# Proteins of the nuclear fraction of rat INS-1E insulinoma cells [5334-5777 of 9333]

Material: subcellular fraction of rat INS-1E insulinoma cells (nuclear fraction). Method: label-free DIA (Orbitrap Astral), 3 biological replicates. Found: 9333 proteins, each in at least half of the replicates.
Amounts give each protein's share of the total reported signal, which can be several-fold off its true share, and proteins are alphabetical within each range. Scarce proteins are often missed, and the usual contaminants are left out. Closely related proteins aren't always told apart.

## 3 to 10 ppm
Gene name	Accession	Protein
4933427D14Rikl	A0ABK0M017	RIKEN cDNA 4933427D14 gene like
AABR07043897.1	A0ABK0LQK5	WW domain-containing oxidoreductase
Aatk	A0ABK0LQF5	Apoptosis-associated tyrosine kinase
Abcd1	D3ZHR2	ATP-binding cassette sub-family D member 1
Abcf3	Q66H39	ATP-binding cassette sub-family F member 3
Abhd11	D3ZXK4	sn-1-specific diacylglycerol lipase ABHD11
Abr	A0A0G2JTR4	Active breakpoint cluster region-related protein
Acaca	A0A8I6A239	Acetyl-CoA carboxylase 1
Acat2	Q5XI22	Acetyl-CoA acetyltransferase, cytosolic
Acot2	O55171	Acyl-coenzyme A thioesterase 2, mitochondrial
Acot3	A0A8I6A6H9	Acyl-CoA thioesterase 3
Acox3	A0ABK0M3X4	Acyl-coenzyme A oxidase
Acp6	Q4FZU0	Acid phosphatase 6, lysophosphatidic
Adcy9	M0R5U4	Adenylate cyclase type 9
Adgrg1	A0ABK0LPZ5	Adhesion G-protein coupled receptor G1
Ahi1	A0A8I5ZQ93	Abelson helper integration site 1
Alg1	D4A5S6	Chitobiosyldiphosphodolichol beta-mannosyltransferase
Amfr	A0A0G2K437	E3 ubiquitin-protein ligase AMFR
Ankrd12	A0A8I5ZN78	Ankyrin repeat domain 12
Ap4e1	A0ABK0M9P9	AP-4 complex subunit epsilon
Apba1	O35430	Amyloid-beta A4 precursor protein-binding family A member 1
Apc2	A0ABK0LAD0	APC regulator of WNT signaling pathway 2
Aptx	Q8K4H4	Aprataxin
Arap1	A0A8I6AQA1	Arf-GAP with Rho-GAP domain, ANK repeat and PH domain-containing protein 1
Arap2	A0A096MK16	Arf-GAP with Rho-GAP domain, ANK repeat and PH domain-containing protein 2
Arfgef2	Q7TSU1	Brefeldin A-inhibited guanine nucleotide-exchange protein 2
Arfrp1	Q63055	ADP-ribosylation factor-related protein 1
Arhgef3	D4A1J1	Rho guanine nucleotide exchange factor 3
Asxl2	A0A8I5ZR15	ASXL transcriptional regulator 2
Atat1	Q6MG11	Alpha-tubulin N-acetyltransferase 1
Atic	O35567	Bifunctional purine biosynthesis protein ATIC
Atox1	Q9WUC4	Copper transport protein ATOX1
B3gnt2	D3ZEF9	Hexosyltransferase
B4galt6	O88419	Beta-1,4-galactosyltransferase 6
B4galt7	A0A0G2K4C0	Beta-1,4-galactosyltransferase
Banp	A6IZQ7	Protein BANP
Bap1	D3ZHS6	Ubiquitin carboxyl-terminal hydrolase BAP1
Bcap29	A0A8I6GLJ4	B-cell receptor-associated protein
Bet1l	A0A0G2JSM4	Bet1 golgi vesicular membrane trafficking protein-like
Bhlhe40	Q76JQ4	Basic helix-loop-helix family, member e40
Bicd2	A0ABK0LGW7	BICD cargo adaptor 2
Bicral	A0A0G2K049	BICRA like chromatin remodeling complex associated protein
Birc2	Q6P6S1	RING-type E3 ubiquitin transferase
Bkgd	Q5U2Q3	Ester hydrolase C11orf54 homolog
Bltp2	F1LSX1	Ribosomal protein S6 kinase related
Borcs7	A0ABK0LBS5	BLOC-1-related complex subunit 7
Bphl	F7FBS0	Biphenyl hydrolase like
Braf	A0A8I6ADL5	non-specific serine/threonine protein kinase
Bscl2	Q5FVJ6	Seipin
Btg3	O88677	Protein BTG3
Bub1b	F1LMI1	BUB1 mitotic checkpoint serine/threonine kinase B
C1qtnf6	Q3T1I2	Complement C1q tumor necrosis factor-related protein 6
C9h2orf88	A0ABK0LCK5	Small membrane A-kinase anchor protein
Cab39	D3ZJ77	Calcium binding protein 39
Cacna1h	A0A8I6AUK1	Calcium voltage-gated channel subunit alpha1 H
Cacna2d2	Q8CFG6	Voltage-dependent calcium channel subunit alpha-2/delta-2
Cacng4	Q8VHW9	Voltage-dependent calcium channel gamma-4 subunit
Cadm3	Q1WIM3	Cell adhesion molecule 3
Cadps	A0A8I6AI45	Calcium dependent secretion activator
Camlg	Q6DGG9	Guided entry of tail-anchored proteins factor CAMLG
Camsap1	D3Z8E6	Calmodulin-regulated spectrin-associated protein 1
Card10	D4A425	Caspase recruitment domain family, member 10
Carmil1	A0A8I6AJW0	Capping protein regulator and myosin 1 linker 1
Cars2	A0ABZ3NNM1	cysteine--tRNA ligase
Casd1	M0R6Q0	CAS1 domain containing 1
Cbr1	P47727	Carbonyl reductase [NADPH] 1
Cbr3	B2GV72	Carbonyl reductase [NADPH] 3
Ccdc134	Q5M862	Coiled-coil domain-containing protein 134
Ccz1	A0A140UHX9	CCZ1 homolog, vacuolar protein trafficking and biogenesis associated
Cd82	O70352	CD82 antigen
Cd99l2	Q8R1R5	CD99 antigen-like protein 2
Cdhr2	D3ZAN2	Cadherin-related family member 2
Cenpl	A0ABK0M6D2	Centromere protein L
Cenpn	Q5U2W4	Centromere protein N
Chdh	Q6UPE0	Choline dehydrogenase, mitochondrial
Chkb	O54783	Choline/ethanolamine kinase
Chmp1a	A0A8I6GLB8	Charged multivesicular body protein 1A
Chmp1b2	A0A8I6AP66	Charged multivesicular body protein 1B2
Chmp6	D3ZDR2	Charged multivesicular body protein 6
Chtf18	A0A8I6ALU6	Chromosome transmission fidelity factor 18
Clec16a	A0A8I5ZW56	C-type lectin domain containing 16A
Clstn1	Q6Q0N0	Calsyntenin-1
Cmtm8	Q71B06	CKLF-like MARVEL transmembrane domain containing 8
Coa7	D4AC65	Cytochrome c oxidase assembly factor 7
Coasy	Q5XIA5	Bifunctional coenzyme A synthase
Cog2	D3ZT01	Conserved oligomeric Golgi complex subunit 2
Cog8	A6IYY7	Conserved oligomeric Golgi complex subunit 8
Cops4	Q68FS2	COP9 signalosome complex subunit 4
Coq6	Q68FU7	Ubiquinone biosynthesis monooxygenase COQ6, mitochondrial
Coq8a	Q5BJQ0	Atypical kinase COQ8A, mitochondrial
Coq8b	Q6AY19	Atypical kinase COQ8B, mitochondrial
Coq9	Q68FT1	Ubiquinone biosynthesis protein COQ9, mitochondrial
Crebrf	A0A0G2K5W4	CREB3 regulatory factor
Cstpp1	Q5M9F0	Centriolar satellite-associated tubulin polyglutamylase complex regulator 1
Ctps1	A0A8I5ZZ52	CTP synthase
Cxxc5	Q5XIQ3	CXXC-type zinc finger protein 5
Dach1	F1M0Y6	Dachshund family transcription factor 1
Dbnl	Q9JHL4	Drebrin-like protein
Dcakd	Q6AY55	Dephospho-CoA kinase domain-containing protein
Dda1	A0ABK0LTF1	DET1- and DDB1-associated protein 1
Dennd5b	A0A8I6A6X2	DENN domain containing 5B
Derl2	A0A8I6GIB4	Derlin
Dgkd	A0ABK0M875	Diacylglycerol kinase
Dgki	F1MAB7	Diacylglycerol kinase iota
Dhx32	D3ZGJ0	Putative pre-mRNA-splicing factor ATP-dependent RNA helicase DHX32
Dip2a	F1LZ43	Disco-interacting protein 2 homolog A
Dnajb9	P97554	DnaJ homolog subfamily B member 9
Dnajc16	Q5FVM7	DnaJ homolog subfamily C member 16
Dnajc28	Q6AYG2	DnaJ heat shock protein family (Hsp40) member C28
Dock4	A0A8I5ZXG8	Dedicator of cytokinesis protein 4
Dop1a	A0A8I6A0N6	DOP1 leucine zipper like protein A
Drap1	A0JPP1	Dr1-associated corepressor
Dstyk	Q6XUX2	Dual serine/threonine and tyrosine protein kinase
Dvl1	Q9WVB9	Segment polarity protein dishevelled homolog DVL-1
Ebp	Q9JJ46	3-beta-hydroxysteroid-Delta(8),Delta(7)-isomerase
Ecpas	A0A8I5ZR65	Ecm29 proteasome adaptor and scaffold
Edn3	P13207	Endothelin-3
Efcab14	A0A8I5ZXN8	EF-hand calcium binding domain 14
Eif2b4	Q63186	Translation initiation factor eIF2B subunit delta
Eif4enif1	A0A8I6A9M0	Eukaryotic translation initiation factor 4E nuclear import factor 1
Eipr1	Q5PPK9	EARP and GARP complex-interacting protein 1
Ell	D4A753	Elongation factor for RNA polymerase II
Emsy	A0A8I5YCB7	EMSY transcriptional repressor, BRCA2 interacting
ENSRNOG00000063185	A0A8I6G2V8	Zinc finger protein 431 like 14
ENSRNOG00000066838	A0A8I6AEB5	Uncharacterized protein
ENSRNOG00000069312	A0A8I5YBS6	Zinc finger protein 120 like 2
Epg5	A0A0G2JZ84	Ectopic P-granules 5 autophagy tethering factor
Eral1	Q5EBA0	GTPase Era, mitochondrial
Ethe1	A6J903	Persulfide dioxygenase ETHE1, mitochondrial
Exoc5	P97878	Exocyst complex component 5
Exoc8	O54924	Exocyst complex component 8
F11r	Q9JHY1	Junctional adhesion molecule A
Faf1	A0A8I6A189	Fas associated factor 1
Fahd2a	B2RYW9	Oxaloacetate tautomerase Fahd2a, mitochondrial
Fancb	A0ABK0M142	FA complementation group B
Fastkd2	A0ABK0LZX7	FAST kinase domains 2
Fastkd5	A0A8I6AAM0	FAST kinase domains 5
Fat3	Q8R508	Protocadherin Fat 3
Fbh1	A0ABK0L5N1	DNA 3'-5' helicase
Fbxl17l1	A0ABK0LW38	RIKEN cDNA B630019K06 gene
Fbxo45	A0A8I6AS59	F-box/SPRY domain-containing protein 1
Fbxo7	Q68FS3	F-box only protein 7
Fbxw8	A0A8L2R0H0	F-box/WD repeat-containing protein 8
Fem1b	P0C6P7	Protein fem-1 homolog B
Fnbp1l	Q2HWF0	Formin-binding protein 1-like
Frmd4b	A0ABK0L3U2	FERM domain containing 4B
Gabpb1	F7FDI9	GA binding protein transcription factor subunit beta 1
Galnt12	D4A849	Polypeptide N-acetylgalactosaminyltransferase
Gatad1	D4A3T2	GATA zinc finger domain-containing protein 1
Gatb	A0A8I6AHE4	Glutamyl-tRNA(Gln) amidotransferase subunit B, mitochondrial
Gemin8	A0ABK0LL53	Gem (nuclear organelle) associated protein 8
Gfpt1	A0A0G2KB56	Glutamine--fructose-6-phosphate aminotransferase [isomerizing] 1
Gfra1	Q62997	GDNF family receptor alpha-1
Gga1	A0A8I6GLY6	Golgi associated, gamma adaptin ear containing, ARF binding protein 1
Glmn	D3ZKQ3	Glomulin, FKBP associated protein
Glmp	Q68FV6	Glycosylated lysosomal membrane protein
Gmds	Q3MHS7	GDP-mannose 4,6 dehydratase
Gna12	Q63210	Guanine nucleotide-binding protein subunit alpha-12
Gnl1	Q6MG06	Guanine nucleotide-binding protein-like 1
Gnpat	Q9ES71	Dihydroxyacetone phosphate acyltransferase
Golga1	D4A6K4	Golgin subfamily A member 1
Gphn	Q03555	Gephyrin
Gpm6b	A0A8I6A9L3	Glycoprotein m6b
Gprasp2	D4A542	G protein-coupled receptor associated sorting protein 2
Gpt2	A0A0G2JV84	alanine transaminase
Grid1	Q62640	Glutamate receptor ionotropic, delta-1
Grk2	A0A8I5ZSR9	G protein-coupled receptor kinase
Grn	A0ABK0LYC5	Granulin precursor
Grtp1	D4A2E4	ADP-ribosylhydrolase like 1
Gstm1	P04905	Glutathione S-transferase Mu 1
Gstm5	Q9Z1B2	Glutathione S-transferase Mu 5
Gtpbp6	A0A8I5ZU18	Putative GTP-binding protein 6
Hapln3	A0A8L2QCT7	Hyaluronan and proteoglycan link protein 3
Hectd3	F1LVZ9	E3 ubiquitin-protein ligase HECTD3
Herpud1	A0A8I6B3C5	Homocysteine inducible ER protein with ubiquitin like domain 1
Hibch	A0A8I6A0J8	3-hydroxyisobutyryl-CoA hydrolase
Hmgb3	A0A0G2JVF5	High mobility group box 3 like 1
Hmgn3	M0R953	High mobility group nucleosome-binding domain-containing protein 3
Homez	Q8K3E9	Homeobox and leucine zipper protein Homez
Hook1	A0ABK0LH30	Hook microtubule-tethering protein 1
Hook2	E9PTX3	Hook microtubule-tethering protein 2
Hoxc9	D4A0V9	Homeobox protein
Hspa4l	F7F2F3	Heat shock 70 kDa protein 4L
Hspg2	A0A8I6A2S5	Basement membrane-specific heparan sulfate proteoglycan core protein
Icmt	Q9WVM4	Protein-S-isoprenylcysteine O-methyltransferase
Idh1	P41562	Isocitrate dehydrogenase [NADP] cytoplasmic
Idua	D3ZE16	Alpha-L-iduronidase
Ift140	F1LY69	Intraflagellar transport protein 140 homolog
Igsf11	Q5U2P2	Immunoglobulin superfamily member 11
Ilk	Q99J82	Scaffold protein ILK
Ino80c	Q5BJY3	INO80 complex subunit C
Inpp5a	D3ZZX1	Inositol polyphosphate-5-phosphatase A
Insm1	A0A8I6GJX9	INSM transcriptional repressor 1
Ipo8	A0ABK0LLV8	Importin 8
Iscu	B2RZ79	Iron-sulfur cluster assembly enzyme ISCU
Isoc1	F2Z3T7	Isochorismatase domain-containing protein 1
Ivns1abp	A0A0G2QC03	Influenza virus NS1A binding protein
Kansl2	Q6AY70	KAT8 regulatory NSL complex subunit 2
Kcnk1	Q9Z2T2	Potassium channel subfamily K member 1
Kctd1	A0ABK0M2H2	Potassium channel tetramerization domain containing 1
Kctd13	A6I9J0	PDIP1
Kctd5	B5DEL1	BTB/POZ domain-containing protein KCTD5
Kdm6a	A0A8I6A5T3	[histone H3]-trimethyl-L-lysine(27) demethylase
Kif21a	A0A8I6AMC6	Kinesin family member 21A
Kif3a	A0A8I6AP89	Kinesin-like protein
Kif3b	A0ABK0LAF7	Kinesin-like protein
Kifbp	Q4G074	KIF-binding protein
Lasp1	Q99MZ8	LIM and SH3 domain protein 1
Lcmt2	A0ABK0KX74	tRNA wybutosine-synthesizing protein 4
Leng9	A0A8I5ZW03	Leukocyte receptor cluster member 9
Letmd1	B0K026	LETM1 domain containing 1
Lmf1	A0A8I6ABF2	Lipase maturation factor
Lnpk	A0JN29	Endoplasmic reticulum junction formation protein lunapark
LOC102553760	A0A8I6AUP8	Zinc finger protein 59-like
LOC134486765	A0A8I6AM73	TRPM8 channel associated factor 2C
Lrrc40	A0A8I6GL58	Leucine rich repeat containing 40
Maco1	Q4V7D3	Macoilin
Magi2	A0A8I6AQ06	Membrane associated guanylate kinase, WW and PDZ domain containing 2
Manba	A0ABK0M2P7	Beta-mannosidase
Mapkbp1	D3ZSY0	Mitogen activated protein kinase binding protein 1
Mboat2	Q3T1J2	Membrane-bound glycerophospholipid O-acyltransferase 2
Mecom	A0A8I6GM83	MDS1 and EVI1 complex locus
Med31	D4A7J4	Mediator of RNA polymerase II transcription subunit 31
Mef2d	O89038	Myocyte-specific enhancer factor 2D
Mgat4a	A0ABK0L9W4	Alpha-1,3-mannosyl-glycoprotein 4-beta-N-acetylglucosaminyltransferase A
Mgme1	A6K748	Mitochondrial genome maintenance exonuclease 1
Mgrn1	Q5XIQ4	E3 ubiquitin-protein ligase MGRN1
Mmgt2	Q6P719	Membrane magnesium transporter 2
Mmp11	Q499S5	Stromelysin-3
Mms19	M0R6T4	MMS19 nucleotide excision repair protein
Mrps18a	Q6PDU2	Mitochondrial ribosomal protein S18A
Msl2	A0A8I6AT15	MSL complex subunit 2
Msrb2	Q4FZX5	Methionine-R-sulfoxide reductase B2, mitochondrial
Mterf2	Q5XIE2	Transcription termination factor 2, mitochondrial
Mthfd1	P27653	C-1-tetrahydrofolate synthase, cytoplasmic
Mtmr2	D3ZA31	Phosphatidylinositol-3,5-bisphosphate 3-phosphatase MTMR2
Mtpap	D3ZPN5	Mitochondrial poly(A) polymerase
Mvb12a	Q6P777	Multivesicular body subunit 12A
Naa10	D3ZUQ2	N-terminal amino-acid N(alpha)-acetyltransferase NatA
Naa20	B2RZ44	N-alpha-acetyltransferase 20
Naa50	D4A5Y6	N-alpha-acetyltransferase 50
Nadk2	Q1HCL7	NAD kinase 2, mitochondrial
Ncdn	O35095	Neurochondrin
Ndrg4	Q9Z2L9	Protein NDRG4
Nek9	A0A8I6AQL7	Serine/threonine-protein kinase Nek9
Ninj1	P70617	Ninjurin-1
Nit2	Q497B0	Omega-amidase NIT2
Nme7	Q9QXL7	Nucleoside diphosphate kinase homolog 7
Nova1	A0A0G2JVE8	NOVA alternative splicing regulator 1
Nr1d2	Q63504	Nuclear receptor subfamily 1 group D member 2
Ntn1	A0ABK0LVE9	Netrin-1
Nudcd2	Q5M823	NudC domain-containing protein 2
Nudt5	Q6AY63	ADP-sugar pyrophosphatase
Nutf2	P61972	Nuclear transport factor 2
Odf2	Q6AYX5	Outer dense fiber protein 2
Oga	Q8VIJ5	Protein O-GlcNAcase
Ostf1	Q6P686	Osteoclast-stimulating factor 1
Pacs1	O88588	Phosphofurin acidic cluster sorting protein 1
Pacs2	A0A8I6A754	Phosphofurin acidic cluster sorting protein 2
Pan3	A0A8I5Y6J5	PAN2-PAN3 deadenylation complex subunit PAN3
Papola	A0A0G2K0C9	Poly(A) polymerase
Parva	Q9HB97	Alpha-parvin
Pdcl3	Q4KLJ8	Phosducin-like protein 3
Pde6d	D3ZRD3	Retinal rod rhodopsin-sensitive cGMP 3',5'-cyclic phosphodiesterase subunit delta
Pdzrn4	D3ZNV5	PDZ domain containing RING finger 4
Peak1	D4A563	Inactive tyrosine-protein kinase PEAK1
Pex14	Q642G4	Peroxisomal membrane protein PEX14
Pex3	Q9JJK4	Peroxisomal biogenesis factor 3
Pfdn2	B0BN18	Prefoldin subunit 2
Pfdn6	Q6MGC4	Prefoldin subunit 6
Pgp	A0A8L2Q5X6	Glycerol-3-phosphate phosphatase
Phf21b	A0ABK0LLJ6	PHD finger protein 21B
Phtf2	A0ABK0L440	Putative homeodomain transcription factor 2
Pigq	Q642B8	Phosphatidylinositol glycan anchor biosynthesis, class Q
Pigw	Q7TSN4	Glucosaminyl-phosphatidylinositol-acyltransferase PIGW
Pigx	Q60GF7	GPI alpha-1,4-mannosyltransferase I, stabilizing subunit
Pik3c2b	A0A0G2K1Q0	Phosphatidylinositol-4-phosphate 3-kinase, catalytic subunit type 2 beta
Plcl2	F1M324	Phosphoinositide phospholipase C
Pllp	P47987	Plasmolipin
Pnpla7	G3V745	lysophospholipase
Polr1b	F1LM57	DNA-directed RNA polymerase subunit beta
Polr1e	B0BN64	RNA polymerase I subunit E
Polr2i	D4A531	DNA-directed RNA polymerase subunit
Ppm1e	Q80Z30	Protein phosphatase 1E
Ppp1r12c	A0A0G2K4R1	Protein phosphatase 1 regulatory subunit
Ppp1r7	Q5HZV9	Protein phosphatase 1 regulatory subunit 7
Ppp2r2a	P36876	Serine/threonine-protein phosphatase 2A 55 kDa regulatory subunit B alpha isoform
Ppp2r2c	P97888	Serine/threonine-protein phosphatase 2A 55 kDa regulatory subunit B gamma isoform
Ppp4r2	D4A8H5	Protein phosphatase 4, regulatory subunit 2
Ppp4r3b	D3ZCR4	Protein phosphatase 4, regulatory subunit 3B
Prag1	D3ZMK9	Inactive tyrosine-protein kinase PRAG1
Prickle2	A6IBC5	Prickle-like protein 2
Prp2l1	F1MAE5	Proline rich protein 2-like 1
Prr14l	M0RAJ5	Proline rich 14-like
Psen1	P97887	Presenilin-1
Psmb6	P28073	Proteasome subunit beta type-6
Ptar1	D3ZWG9	Protein prenyltransferase alpha subunit repeat containing 1
Ptch1	Q6UY90	Patched
Ptpn11	P41499	Tyrosine-protein phosphatase non-receptor type 11
Ptpn23	F1M951	Tyrosine-protein phosphatase non-receptor type 23
Pttg1ip	Q6P767	Pituitary tumor-transforming gene 1 protein-interacting protein
Pus1	Q4KM92	Pseudouridylate synthase 1 homolog
Pxmp4	P59382	Peroxisomal membrane protein 4
Pym1	A0ABK0LHF8	PYM homolog 1, exon junction complex associated factor
Q66H33	Q66H33	Uncharacterized protein C3orf38 homolog
Rab29	Q63481	Ras-related protein Rab-7L1
Rab30	Q5BK72	RAB30, member RAS onco family
Raf1	P11345	RAF proto-oncogene serine/threonine-protein kinase
Rasa1	P50904	Ras GTPase-activating protein 1
Rbm18	G3V6X2	Probable RNA-binding protein 18
Rc3h2	A0ABK0LNQ3	RING-type E3 ubiquitin transferase
Reck	A0A0G2JZ40	Reversion-inducing cysteine-rich protein with Kazal motifs
Resf1	A0ABK0LW17	Retroelement silencing factor 1
Rhbdd2	D3ZQG3	Rhomboid domain containing 2
Rnf114	Q6J2U6	E3 ubiquitin-protein ligase RNF114
Rnf220	A0A8I6AQ97	E3 ubiquitin-protein ligase RNF220
Rngtt	D3ZH30	mRNA-capping enzyme
Rnh1	E2RUH2	Ribonuclease inhibitor
Rnpep	O09175	Aminopeptidase B
Rock1	D4A5S0	Rho-associated protein kinase
Rpusd4	Q4QQT0	Pseudouridylate synthase RPUSD4, mitochondrial
Rrm1	Q5U2Q5	Ribonucleoside-diphosphate reductase
Rrm2l1	A0ABK0LYA4	Ribonucleoside-diphosphate reductase subunit M2
Rtl8a	A0ABK0LBU3	Retrotransposon Gag like 8A
Rufy3	A0A8L2QAC6	RUN and FYVE domain containing 3
Rwdd1	Q99ND9	RWD domain-containing protein 1
Rxra	Q05343	Retinoic acid receptor RXR-alpha
Scml2	A0ABK0LRY6	Scm polycomb group protein like 2
Scn3b	Q9JK00	Sodium channel regulatory subunit beta-3
Selenoo	A0ACD6B5B5	Selenoprotein O
Sgsm1	A0A8I6A6E1	Small G protein signaling modulator 1
Sh3glb1	Q6AYE2	Endophilin-B1
Shmt1	Q6TXG7	Serine hydroxymethyltransferase
Sik3	M0RD40	Serine/threonine-protein kinase SIK3
Slbp	B3DM97	Histone RNA hairpin-binding protein
Slc12a5	Q63633	Solute carrier family 12 member 5
Slc12a6	G3V6N7	Solute carrier family 12, member 6
Slc20a2	Q63488	Sodium-dependent phosphate transporter 2
Slc23a2	Q9WTW8	Solute carrier family 23 member 2
Slc2a6	A0ABK0LPG5	Solute carrier family 2 member 6
Slc35a1	A0A0G2JZH4	Solute carrier family 35 member A1
Slc35a3	Q6AXR5	UDP-N-acetylglucosamine transporter
Slc35b4	A0A8I5Y6Z8	Solute carrier family 35 member B4
Slc38a1	Q9JM15	Sodium-coupled neutral amino acid symporter 1
Slc52a2	B5MEV3	Solute carrier family 52, riboflavin transporter, member 2
Slk	A0A8I6A6A2	non-specific serine/threonine protein kinase
Slx4ip	M0R893	SLX4 interacting protein
Smcr8	D3ZJR6	SMCR8-C9orf72 complex subunit
Smim26	D4ABV0	Small integral membrane protein 26
Smpd3	D4A8L3	Sphingomyelin phosphodiesterase 3
Snx18	D3ZZ38	Sorting nexin
Spag5	B2GUU2	Sperm associated antigen 5
Spart	E9PT90	Spartin
Sphk2	A6JB73	sphingosine kinase
Spock3	A0A8I6AMA2	SPARC/osteonectin, cwcv and kazal like domains proteoglycan 3
Srd5a3	Q5RJM1	Polyprenal reductase
Stmn3	D3ZI49	Stathmin
Stox2	D4A001	Storkhead box 2
Supt20h	A0A0G2KAS5	SPT20 homolog, SAGA complex component
Supt7l	A6HA51	STAGA complex 65 subunit gamma
Sys1	D3ZY25	Protein SYS1 homolog
Syt4	P50232	Synaptotagmin-4
Taf11	Q5U1X0	Transcription initiation factor TFIID subunit 11
Taf12	A0A0G2JZ70	Transcription initiation factor TFIID subunit 12
Tbc1d1	A0A8I5ZMX5	TBC1 domain family member 1
Tbc1d30	A0A8I5ZYZ5	TBC1 domain family member 30
Tbcc	B2GUZ7	Tubulin folding cofactor C
Tbrg1	Q5PQK8	Transforming growth factor beta regulator 1
Tdp2	Q3T1H5	Tyrosyl-DNA phosphodiesterase 2
Tecpr1	Q3ZBA0	Tectonin beta-propeller repeat-containing protein 1
Tes	Q2LAP6	Testin
Thap11	D3ZHX2	THAP domain-containing protein 11
Thumpd1	Q5M943	THUMP domain-containing protein 1
Timm9	Q9WV97	Mitochondrial import inner membrane translocase subunit Tim9
Tiprl	A2VCX1	TIP41-like protein
Tm7sf3	Q5FVF4	Transmembrane 7 superfamily member 3
Tmbim6	A0A8I6AKW8	Bax inhibitor 1
Tmcc1	D3ZH14	Transmembrane and coiled-coil domain family 1
Tmed1	Q5BK85	Transmembrane emp24 domain-containing protein 1
Tmem138	A0ABK0L4V2	Transmembrane protein 138
Tmem143	A0A8I6AKM8	Transmembrane protein 143
Tmem184a	A0A8L2UH93	Transmembrane protein 184A
Tmem254	Q5U220	Transmembrane protein 254
Tmem41a	B1WC43	Transmembrane protein 41a
Tmem94	A0A8I6AA40	Transmembrane protein 94
Tnr	F1LQ63	Tenascin-R
Tnrc6c	A0A8I6GBB3	Trinucleotide repeat containing adaptor 6C
Tpbgl	A0ABK0LGD9	Trophoblast glycoprotein-like
Tpd52l1	A0A8I6G8U7	TPD52 like 1
Trim72	A0JPQ4	Tripartite motif-containing protein 72
Triqk	Q5EB66	Triple QxxK/R motif-containing protein
Trmt61a	Q6AY46	tRNA (adenine(58)-N(1))-methyltransferase catalytic subunit TRMT61A
Tsc2	A0A0G2JSL4	TSC complex subunit 2
Txndc11	B2RYB1	Thioredoxin domain containing 11
Txnrd2	Q9Z0J5	Thioredoxin reductase 2, mitochondrial
Uba2	F1LS72	SUMO-activating enzyme subunit 2
Uba5	Q5M7A4	Ubiquitin-like modifier-activating enzyme 5
Ube2j1	A0A096MKH4	Ubiquitin-conjugating enzyme E2, J1
Ube2l3	D3Z8W5	E2 ubiquitin-conjugating enzyme
Ube2m	A0A8I5ZYZ8	Charged multivesicular body protein 2A
Ube3a	A0ABK0L068	Ubiquitin-protein ligase E3A
Ubl4a	B2GV38	Ubiquitin-like protein 4A
Ubr1	D5MTG9	E3 ubiquitin-protein ligase
Ubxn1	Q499N6	UBX domain-containing protein 1
Ufc1	Q6BBI8	Ubiquitin-fold modifier-conjugating enzyme 1
Upf3b	A0A0U1RRP3	UPF3B, regulator of nonsense mediated mRNA decay
Use1	A0A8I6A1D9	Vesicle transport protein USE1
Usp31	D3ZU27	ubiquitinyl hydrolase 1
Vars2	A0ABK0L3Q4	Valine--tRNA ligase, mitochondrial
Vegfa	F1M6X1	Vascular permeability factor
Vma21	A0ABK0M2Z8	Vacuolar ATPase assembly factor VMA21
Vps4b	A0ABK0L781	vesicle-fusing ATPase
Vps52	O55166	Vacuolar protein sorting-associated protein 52 homolog
Vps53	A0A8I6B4Q5	Vacuolar protein sorting-associated protein 53 homolog
Vps72	B1WC45	Vacuolar protein sorting-associated protein 72 homolog
Vti1a	Q9JI51	Vesicle transport through interaction with t-SNAREs homolog 1A
Washc1	B2RYF7	WASH complex subunit 1
Wasl	F1LSG0	Actin nucleation-promoting factor WASL
Wdcp	A0A8I6A4H8	WD repeat and coiled-coil-containing protein
Wdfy3	A0A0G2K9M4	WD repeat and FYVE domain-containing protein 3
Wdr24	A0A8I6AND7	GATOR2 complex protein WDR24
Wdr27	A0A8L2QBP9	PHD finger protein 10
Wdr77	Q4QR85	Methylosome protein WDR77
Wipi2	Q6AY57	WD repeat domain phosphoinositide-interacting protein 2
Wscd1	Q505J3	Sialate:O-sulfotransferase 1
Yipf2	Q5XIT3	Protein YIPF2
Zbtb39	A0A8I6ARN3	Zinc finger and BTB domain containing 39
Zfp12	A0ABK0LYY9	Zinc finger protein 12
Zfp14	A0ABK0KX77	ZFP14 zinc finger protein
Zfp180	A0A8I5ZTC7	Zinc finger protein 180
Zfp236	A0A8I6AC96	Zinc finger protein 236
Zfp445	D3ZAK3	Zinc finger protein 445
Zfp457	A0A0G2K3E5	Zinc finger protein 458
Zfp511	D4AAR5	Zinc finger protein 511
Zfp608	D3ZNA1	Zinc finger protein 608
Zfp653	D3ZM61	Zinc finger protein 653
Zfp707	B1WC62	RGD1311188 protein
Zfp729	A0A0G2JZD8	Zinc finger protein 729
Zfp748	M0RD67	Zinc finger protein 748
Zfp772	A0A0G2KAA5	Zinc finger protein 772
Zfp780b-ps1	D4A327	Zinc finger protein 780B, pseudogene 1
Zfpm2	D4A0R1	Zinc finger protein ZFPM2
Zhx3	A0A0G2K4X5	Zinc fingers and homeoboxes protein 3
Znf780b	A0A8I6ARQ8	Zinc finger protein 60-like